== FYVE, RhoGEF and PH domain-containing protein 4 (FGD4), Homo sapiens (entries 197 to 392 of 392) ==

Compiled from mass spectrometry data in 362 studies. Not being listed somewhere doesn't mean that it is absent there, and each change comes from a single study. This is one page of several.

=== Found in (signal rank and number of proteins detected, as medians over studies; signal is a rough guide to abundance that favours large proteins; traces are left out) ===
- prostate cancer organoids: rank 4100 of 7100 (1 study)
- SK-MEL-2 cells: rank 4000 of 6600 (1 study)
- lung: rank 4900 of 9800 (2 studies, 4300 to 5500)
- NB1 cells: rank 4600 of 8300 (2 studies, 3400 to 5700)
- MCF7 cells: rank 4100 of 6600 (3 studies, 3500 to 4500)
- cardiac endothelial cells: rank 4600 of 8400 (1 study)
- breast: rank 4300 of 7300 (1 study)
- GSC456 glioblastoma stem cells: rank 4200 of 7000 (1 study)
- telencephalic organoids: rank 3900 of 5900 (1 study)
- colorectal cancer organoids: rank 4000 of 6200 (3 studies, 1900 to 4200)
- pericytes (Homo sapiens with Human immunodeficiency virus 1 with Severe acute respiratory syndrome coronavirus 2): rank 4100 of 6500 (1 study)
- colon organoids: rank 4400 of 7500 (1 study)
- valve interstitial cells: rank 4500 of 7600 (1 study)
- ovarian tumor: rank 4700 of 8100 (2 studies, 4600 to 4700)
- brain endothelial cells: rank 4800 of 8500 (1 study)
- OVCAR-3 cells: rank 4800 of 8700 (2 studies, 4800 to 4900)
- organotypic epidermis: rank 4300 of 6700 (1 study)
- transplanted colon organoids: rank 4300 of 6700 (1 study)
- vertebra: rank 4000 of 5700 (1 study)
- pericytes (Homo sapiens with Severe acute respiratory syndrome coronavirus 2): rank 4200 of 6500 (1 study)
- foreskin fibroblasts: rank 4500 of 7200 (1 study)
- A549 cells: rank 4800 of 8100 (7 studies, 1800 to 5800)
- hepatic stellate cells: rank 4300 of 6400 (1 study)
- MDA-MB-231 cells: rank 5200 of 9400 (1 study)
- HCT116 cells: rank 4900 of 8300 (5 studies, 1800 to 5000)
- thoracic aorta: rank 4400 of 6800 (1 study)
- pericytes: rank 4300 of 6500 (1 study)
- pancreatic neuroendocrine neoplasm: rank 4500 of 7000 (1 study)
- synovial fibroblasts: rank 4200 of 6000 (1 study)
- HEK293 cells: rank 5000 of 8400 (6 studies, 4200 to 5800)
- cervical squamous cell carcinoma cells: rank 4300 of 6300 (1 study)
- gastric cancer cell lines: rank 4700 of 7500 (1 study)
- exocrine pancreas: rank 4500 of 6700 (1 study)
- proximal tubular epithelial cells: rank 4300 of 6400 (1 study)
- aortic endothelial cells: rank 5100 of 8600 (1 study)
- iPSC-derived endothelial cells: rank 4500 of 6700 (1 study)
- adrenal gland: rank 4300 of 6300 (1 study)
- HepG2 cells: rank 5000 of 8200 (7 studies, 3900 to 5500)
- lung endothelial cells: rank 5100 of 8500 (1 study)
- HFFF2 cells: rank 4500 of 6700 (1 study)
- white matter: rank 4600 of 6900 (1 study)
- KM12 cells: rank 4500 of 6700 (1 study)
- retinal pigment epithelium: rank 4700 of 7100 (1 study)
- prostate cancer cells: rank 5500 of 9600 (1 study)
- BT-474 cells: rank 4900 of 7300 (2 studies, 3300 to 6500)
- kidney endothelial cells: rank 5300 of 8500 (1 study)
- liver metastasis: rank 4800 of 7000 (1 study)
- giant cell tumor of bone cells: rank 4900 of 7000 (1 study)
- DLD-1 cells: rank 5500 of 8900 (3 studies, 3500 to 6300)
- liver endothelial cells: rank 5400 of 8400 (1 study)
- SW480 cells: rank 5400 of 8500 (3 studies, 4300 to 5700)
- 22Rv1 cells: rank 5100 of 7300 (1 study)
- SW620 cells: rank 5300 of 7900 (1 study)
- lymphoma cell lines: rank 5700 of 9100 (1 study)
- Flp-In T-REx 293 cells: rank 5500 of 8300 (1 study)
- HT-1080 cells: rank 5700 of 8200 (1 study)
- U2OS cells: rank 6200 of 9300 (2 studies, 6000 to 6400)

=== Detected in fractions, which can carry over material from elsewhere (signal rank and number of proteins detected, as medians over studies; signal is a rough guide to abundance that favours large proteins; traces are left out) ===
- T47D cells, mitochondria: rank 440 of 2100 (1 study)
- plasma cells, cell surface: rank 760 of 3500 (1 study)
- MCF-12F cells, mitochondria: rank 590 of 2100 (1 study)
- fibroblasts, cytosol: rank 1300 of 6100 (1 study)
- fibroblasts, cytosol (Homo sapiens with Murine respirovirus): rank 1300 of 5900 (1 study)
- naive pluripotent stem cells, chromatin: rank 1600 of 5600 (1 study)
- Huh7 cells, cytoplasm: rank 1600 of 5700 (1 study)
- fibroblasts, organelles (Homo sapiens with Murine respirovirus): rank 2000 of 6700 (1 study)

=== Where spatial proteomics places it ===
- cytosol: NCI-H2009 cells, NCI-H727 cells, SGBS preadipocytes
- actin cytoskeleton, cytosol: HEK293 cells

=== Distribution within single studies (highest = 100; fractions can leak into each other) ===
- BT-20 cells 100, HCC1143 cells 80, HCC1419 cells 75, HCC38 cells 74, down to MDA-MB-157 cells 39
- induced pluripotent stem cells 100, embryoid bodies 60, foreskin fibroblasts 33
- induced pluripotent stem cells 100, HT-29 cells 89, RKO cells 14
- embryonic stem cells 100, embryoid bodies 69, foreskin fibroblasts 50
- LC4-1 cells 100, COG-LL-355h cells 77, MHH-CALL-2 cells 74, TMD5 cells 70, down to RPMI-8402 cells 9
- 2102Ep cells 100, embryonic stem cells 55
- induced pluripotent stem cells 100, HUVEC 71, iPSC-derived endothelial cells 29
- RPE1 cells 100, HCT116 cells 19, U2OS cells 10, HEK293T cells 10
- PLC/PRF/5 cells 100, Huh7 cells 79, PH5CH hepatocytes 74, Hep3B cells 73, down to HLF cells 3
- AsPC-1 cells 100, HPAC cells 61, Panc 10.05 cells 23, SW1990 cells 11, down to PANC-1 cells 1
- PLC/PRF/5 cells 100, PH5CH-LTm cells 79, PH5CM-LTb1 cells 79, Huh7 cells 79, down to HLF cells 3
- IGROV1 cells 100, JHOC-5 cells 37, SK-OV-3 cells 37, NIH:OVCAR-3 cells 32, down to KURAMOCHI cells 18
- NOMO-1 cells 100, K562 cells 30, MOLM-16 cells 18

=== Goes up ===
- human A549 lung adenocarcinoma cells; dexamethasone (1 µM, 48 h) vs untreated: 16× (n=4)
- human ASC/TERT1 adipose-derived mesenchymal stem cells carrying an empty vector; osteogenic induction for 14 days vs growth medium (day 0), mock control cells: 4.4× (n=3)
- human ASC/TERT1 adipose-derived mesenchymal stem cells carrying a control shRNA vector; osteogenic induction for 14 days vs growth medium (day 0), control shRNA cells: 2.8× (n=3)
- brain microvessels isolated from post-mortem human cortex; development group (neonates and infants) vs children and adults: 3.2× (n=10)
- differentiated epithelial cells of human colon organoids grown in vitro vs stem cells of human colon organoids grown in vitro; differentiated cells vs stem cells: 1.6× (n=3)
- 10-week cortical organoids differentiated from human induced pluripotent stem cells vs human induced pluripotent stem cells (UCLiOO017-A-1 line); cortical organoids (IDMA medium) vs undifferentiated iPSCs: 1.9× (n=3)
- adipocytes differentiated in culture from stromal vascular fraction cells of human subcutaneous adipose tissue; rosiglitazone vs solvent control: 1.5× (n=7)
- human EW-3 Ewing sarcoma cells with doxycycline-inducible EWSR1-ERG shRNA; doxycycline-induced EWSR1-ERG knockdown vs untreated: 2× (n=3)
- microdissected parenchymal regions of pancreas from pancreatic ductal adenocarcinoma patients; neoplastic parenchyma vs histologically healthy acinar parenchyma: 2.7× (n=9)
- patient-derived GNS166 glioma stem cells cultured as adherent neural stem cell cultures; 5 µM FRB44 vs untreated: 1.7× (n=4)
- patient-derived GNS166 glioma stem cells cultured as adherent neural stem cell cultures; 5 µM FRB56 vs untreated: 1.8× (n=4)
- human HCC827 lung adenocarcinoma cells; gefitinib-resistant HCC827/GR vs parental HCC827: 2.6× (n=3)
- human HCT116 colorectal cancer cells; BRG1 knockout after 8 months vs early time point: 1.7× (n=2)
- human HEK293 cells; ATP5F1B knockout vs wild type: 1.7× (n=3)
- human HEK293T cells; chronic heat stress 39 °C for 4 days vs 37 °C, Hsp90α knockout: 1.5× (n=3)
- human HEK293T cells; chronic heat stress 39 °C for 4 days vs 37 °C, Hsp90β knockout: 1.9× (n=3)
- NP-40-insoluble fraction of human IMR90 lung fibroblasts; replicative senescent vs proliferative: 1.6× (n=4)
- NP-40-insoluble fraction of human IMR90 lung fibroblasts; replicative senescent vs proliferative, both ATP-supplemented: 1.7× (n=4)
- NP-40-soluble fraction of human IMR90 lung fibroblasts; replicative senescent vs proliferative: 2× (n=4)
- total lysate of human IMR90 lung fibroblasts; replicative senescent vs proliferative: 1.6× (n=4)
- human IMR90 lung fibroblasts; replicative senescent vs proliferative cells: 1.6× (n=4)
- human IMR90 lung fibroblasts; replicative senescence vs proliferative cells: 1.8× (n=4)
- human IMR90 lung fibroblasts; replicative senescence vs proliferative: 1.7× (n=4)
- human IMR90 lung fibroblasts; replicative senescence vs proliferative, both treated with 8 uM Bortezomib for 4 h: 1.8× (n=4)
- human hiPSC-derived Ngn2-induced neurons vs human hiPSCs; Ngn2-induced neurons (18 days) vs hiPSCs: 3.3× (n=2)
- H9 human embryonic stem cells differentiating into induced neurons by NGN2 induction; day 1 vs day 0 of neuronal differentiation: 2.6× (n=2)
- H9 human embryonic stem cells differentiating into induced neurons by NGN2 induction; day 2 vs day 0 of neuronal differentiation: 2.9× (n=2)
- H9 human embryonic stem cells differentiating into induced neurons by NGN2 induction; day 4 vs day 0 of neuronal differentiation: 2.8× (n=2)
- H9 human embryonic stem cells differentiating into induced neurons by NGN2 induction; day 6 vs day 0 of neuronal differentiation: 2.4× (n=2); this study has 3 more such comparisons
- human iPSC-derived NGN2-induced glial-free excitatory neurons (igNeurons) differentiated from iPSCs; 9 days of differentiation vs undifferentiated iPSCs: 3.6× (n=3)
- human iPSC-derived NGN2-induced glial-free excitatory neurons (igNeurons) differentiated from iPSCs; day 40 neurons vs undifferentiated iPSCs: 2.2× (n=3)
- human iPSC-derived cells carrying doxycycline-inducible NGN2, cultured feeder-free; day 7 of neuronal induction vs undifferentiated iPSCs: 1.5× (n=3)
- decellularized extracellular matrix deposited by iPSC-derived cardiac fibroblasts; pro-fibrotic conditions (no bFGF, higher seeding density) vs control (bFGF): 2.2× (n=3)
- human KOLF2.1J iPSCs differentiated into neurons in culture; day 3 of neuronal differentiation vs undifferentiated iPSCs: 2× (n=5)
- human KOLF2.1J iPSCs differentiated into neurons in culture; day 7 of neuronal differentiation vs undifferentiated iPSCs: 2.4× (n=5)
- human KOLF2.1J iPSCs differentiated into neurons in culture; day 10 of neuronal differentiation vs undifferentiated iPSCs: 2.8× (n=5)
- human KOLF2.1J iPSCs differentiated into neurons in culture; day 14 of neuronal differentiation vs undifferentiated iPSCs: 2.4× (n=5); this study has 2 more such comparisons
- human NGN3-inducible iPSC-derived neurons (NGN3m line) differentiated in culture; day 5 vs day 0 of doxycycline-induced NGN3 differentiation: 1.8× (n=3)
- human Ff-I01 iPSCs differentiated into hepatocyte-like cells in 2D culture; day 21 of differentiation vs day 0 iPSCs: 1.5× (n=3)
- human jejunal enteroids derived from adult stem cells; apical-out suspension culture vs Matrigel culture, both in differentiation medium for 6 days: 2.8× (n=4)
- chronically BRAF-inhibitor adapted human K029A melanoma cells; pitavastatin (24 h) vs DMSO, in LacZ-expressing cells: 1.4× (n=3)
- human LNCaP cells grown in charcoal-stripped serum medium; 10 nM R1881 vs ethanol vehicle: 5.7× (n=3)
- human LUHMES cells differentiated towards neurons in culture; day 15 of differentiation vs day 0, wild type: 2.6× (n=3)
- monocyte-derived myeloid cells from healthy human blood donors; CAF-induced MDSC vs immature dendritic cells: 2.7× (n=3)
- human PANC-1 pancreatic cancer cells; RMC-7977 (168 h) vs DMSO: 1.9× (n=3)
- pancreatic cells differentiated in vitro from human embryonic stem cell line HUES8; day 59 duct-like organoids vs day 13 pancreatic progenitors: 1.6× (n=3)
- human PC3 prostate cancer cells vs human RWPE-1 benign prostate epithelial cells; PC3 prostate cancer cells vs benign RWPE-1 cells, both in MEM: 1.8× (n=3)
- human ReNcell neural stem cells differentiated into neurons; day 18 vs day 0 of neuronal induction, 3D culture: 1.4× (n=2)
- human SW1222 colorectal cancer cells; acidic pH 6.4 vs pH 7.4, both in hypoxia: 1.6× (n=3)
- PMA-differentiated human THP-1 macrophages vs human THP-1 cells; PMA-differentiated M0 macrophages vs undifferentiated THP-1 monocytes: quantified only in M0 (n=3)
- human U1 promonocytic cells latently infected with HIV-1; prostratin vs untreated: 1.6× (n=3)
- human U251 glioblastoma cells under continuous temozolomide treatment; temozolomide for 10 days vs untreated: 2.1× (n=5)
- human VCaP prostate cancer cells after 2 days in hormone-deprived medium; 1 nM R1881 for 14 h vs DMSO: 2× (n=3)
- human VCaP prostate cancer cells after 2 days in hormone-deprived medium; 1 nM R1881 for 28 h vs DMSO: 3× (n=3)

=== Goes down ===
- human 22Rv1 prostate cancer cells vs human RWPE-1 benign prostate epithelial cells; 22Rv1 prostate cancer cells vs benign RWPE-1 cells, both in MEM: 2.4× (n=3)
- human cerebral organoids derived from stem cells; day 25 vs day 0 of differentiation: 2.2× (n=4)
- human cerebral organoids derived from stem cells; day 43 vs day 0 of differentiation: 1.4× (n=4)
- embryoid bodies differentiated from human hi12 iPSCs vs human hi12 induced pluripotent stem cells; embryoid bodies vs iPSCs: 1.7× (n=3)
- embryoid bodies differentiated from human H9 embryonic stem cells vs human H9 embryonic stem cells; embryoid body differentiation vs undifferentiated stem cells: 1.5× (n=3)
- embryoid bodies differentiated from human HS980 embryonic stem cells vs human HS980 embryonic stem cells; embryoid body differentiation vs undifferentiated stem cells: 1.4× (n=3)
- 3D spheroids of primary human hepatocytes; serum-free substitute vs fetal bovine serum at seeding, 1 week culture: 1.6× (n=4)
- human hTERT RPE-1 retinal pigment epithelial cells; ionizing radiation-induced senescence vs proliferating cells: 2.1× (n=4)
- laser-microdissected inner epidermis (excluding stratum corneum) of human skin biopsies; lesional psoriasis skin vs healthy control skin: 1.7× (n=8)
- human iPSC-derived endothelial cells vs human induced pluripotent stem cells; iPSC-derived endothelial cells (day 21) vs undifferentiated iPSCs: 3.3× (n=3)
- macrophages differentiated from human induced pluripotent stem cells; IFNγ plus LPS (48 h) vs untreated: 1.9× (n=3)
- human Ff-I01 iPSCs differentiated into hepatocyte-like cells in 2D culture; day 4 of differentiation vs day 0 iPSCs: 1.4× (n=2)
- human Ff-I01 iPSCs differentiated into hepatocyte-like cells in 2D culture; day 7 of differentiation vs day 0 iPSCs: 1.6× (n=3)
- human Ff-I01 iPSCs differentiated into hepatocyte-like cells in 2D culture; day 9 of differentiation vs day 0 iPSCs: 1.7× (n=3)
- human Ff-I01 iPSCs differentiated into hepatocyte-like cells in 2D culture; day 11 of differentiation vs day 0 iPSCs: 1.7× (n=3)
- human K029A melanoma cells; chronic BRAF-inhibitor resistant vs parental, both DMSO-treated: 1.6× (n=3)
- immortalized human KM155C25 skeletal muscle satellite cells; differentiation day 2 (48 h) vs proliferating myoblasts (day -1): 1.4× (n=3)
- immortalized human KM155C25 skeletal muscle satellite cells; differentiation day 3 (72 h) vs proliferating myoblasts (day -1): 1.3× (n=3)
- immortalized human KM155C25 skeletal muscle satellite cells; differentiation day 4 (96 h) vs proliferating myoblasts (day -1): 1.3× (n=3)
- liver tissue from patients with hepatocellular carcinoma; hepatocellular carcinoma tumor vs adjacent non-tumor tissue: 2.1× (n=124)
- fresh-frozen tumour tissue from patients with liver or bile duct cancers; hepatocellular carcinoma vs intrahepatic cholangiocarcinoma on normal liver: 9.2× (n=6)
- human LNCaP prostate cancer cells vs human RWPE-1 benign prostate epithelial cells; LNCaP prostate cancer cells vs benign RWPE-1 cells, both in MEM: 2.3× (n=3)
- primary human myotubes differentiated in culture from skeletal muscle myoblasts in serum-free medium; IGF1 supplementation vs none, day 5 of differentiation: 1.7× (n=4)
- primary human myotubes differentiated in culture from skeletal muscle myoblasts in serum-free medium; IGF1 supplementation vs none, day 9 of differentiation: 1.6× (n=4)
- primary human myotubes differentiated in culture from skeletal muscle myoblasts in serum-free medium; IGF1 supplementation vs none, day 10 of differentiation: 2× (n=4)
- primary human myotubes differentiated in culture from skeletal muscle myoblasts in serum-free medium; day 10 vs day 1 of differentiation, with IGF1: 3.1× (n=4)
- human RD embryonal rhabdomyosarcoma cells; STAU1 knockdown vs control: 4.3× (n=3)
- human induced pluripotent stem cell-derived retinal pigment epithelium monolayers; 48 h after enzymatic dissociation vs undissociated monolayer: 1.4× (n=3)
- human RPE1 cells arrested in G1 with palbociclib; palbociclib 6 days vs 2 days: 1.8× (n=3)
- human RPE1 cells arrested in G1 with palbociclib; enlarged cells vs contact-inhibited cells, both in palbociclib for 6 days: 2× (n=3)
- in vitro differentiated human SGBS adipocytes; 10 µM TBBPA vs DMSO (8 days): 3.4× (n=4)
- in vitro differentiated human SGBS adipocytes; 10 µM TCBPA vs DMSO (8 days): 2.5× (n=4)
- human pluripotent stem cells differentiating into cerebral organoids; 4 days vs 0 min of differentiation: 1.4× (n=4)
- human pluripotent stem cells differentiating into cerebral organoids; 8 days vs 0 min of differentiation: 1.3× (n=4)
- human naive pluripotent stem cells differentiated in 2D culture toward trophectoderm; 2% DMSO vs N2B27 medium without DMSO: 1.7×

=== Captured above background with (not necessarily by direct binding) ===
- streptavidin pull-downs of APEX2-biotinylated proteins from human HEK293T cells; late endosome/lysosome APEX2 (LAMTOR1) vs cytosolic APEX2 (NES): 2.9× (n=3)
- immunoprecipitates from oocyte-like cells differentiated from human H9 embryonic stem cells with BMP4 and BOLL overexpression; anti-BOLL pull-down vs IgG control pull-down: 2.2× (n=2)
- streptavidin pull-downs of biotinylated proteins from human RPE1 cells stably expressing mCherry-p62; miniTurbo-mCherry-p62 proximity labelling vs mCherry-p62 without miniTurbo: 2.6× (n=4)

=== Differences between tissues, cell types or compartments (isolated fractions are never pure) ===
- Homo sapiens; embryonal carcinoma cells vs foreskin fibroblasts: quantified only in EC cells (n=3)
- Homo sapiens; blood outgrowth endothelial cells vs umbilical vein endothelial cells, both untreated: 3.5× higher (n=3)
- Homo sapiens; fibroblasts vs iPSCs: 3× lower (n=3)
- Homo sapiens; foreskin fibroblasts vs H9 embryonic stem cells: 2× lower (n=3)
- Homo sapiens; foreskin fibroblasts vs HS980 embryonic stem cells: 1.5× lower (n=3)
- Homo sapiens; immortalized HCMEC/D3 cells vs primary HBMVEC: 2.1× higher (n=3)
- Homo sapiens; HepG2 cells vs PH5CH hepatocytes: 3.2× lower (n=3)
- Homo sapiens; HLE cells vs PH5CH hepatocytes: 9.7× lower (n=3)
- Homo sapiens iPSC-derived cortical neurons; neurites vs somata, wild-type ZNF804A: 1.9× higher (n=5)
- Homo sapiens; liver sinusoidal endothelial cells vs hepatocytes: 3.5× lower (n=3)
- human neural stem cells; nucleus vs cytosol: 1.8× lower (n=4)
- Homo sapiens; RKO cells vs iPSCs: 6.8× lower (n=3)

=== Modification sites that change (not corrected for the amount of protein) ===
- S141 phosphorylation (Q96M96): human RPE1 epithelial cells; DYRK1B-SFB overexpression (doxycycline, 36 h) vs DYRK1B control line: 1.5× lower (n=2)
- S390 phosphorylation (Q96M96): human cardiac myocytes (HCM) in culture; 10% serum (10 min) vs untreated: 28× higher (n=4)
- S392 phosphorylation (Q96M96): human BL-2 Burkitt lymphoma cells; 30 min anti-IgM stimulation vs unstimulated, both with DMSO solvent: 1.5× higher (n=2)
- S392 phosphorylation (Q96M96): human DLD-1 cells; 10% serum (10 min) vs untreated: 21× higher (n=4)
- S392 phosphorylation (Q96M96): human pluripotent stem cells differentiating into cerebral organoids; 4 days vs 0 min of differentiation: 1.5× lower (n=4)
- S702 phosphorylation (Q96M96): human BL-2 Burkitt lymphoma cells; 30 min anti-IgM stimulation vs unstimulated, both with DMSO solvent: 2.4× higher (n=2)
- S702 phosphorylation (Q96M96): human foreskin fibroblast HFF-1 cells; monkeypox virus infection (12 h) vs mock: 2.7× higher (n=5)
- S702 phosphorylation (Q96M96): human JMSU1 bladder cancer cells; erdafitinib-resistant vs parental: 3.8× higher (n=3)
- S702 phosphorylation (Q96M96): human RPE1 epithelial cells; DYRK1B-SFB overexpression (doxycycline, 36 h) vs DYRK1B control line: 1.3× lower (n=2)
- T60 phosphorylation (Q96M96): human BL-2 Burkitt lymphoma cells; 30 min anti-IgM stimulation vs unstimulated, both with DMSO solvent: 1.6× lower (n=2)
- Y36 tyrosine phosphorylation (Q96M96): human TMD8 B-cell lymphoma cells expressing analog-sensitive CSK-T266G; 3-IB-PP1 (120 min) vs DMSO: 2.2× lower (n=2)
- Y694 phosphorylation (Q96M96): human cardiac myocytes (HCM) in culture; 10% serum (10 min) vs untreated: 9.7× lower (n=4)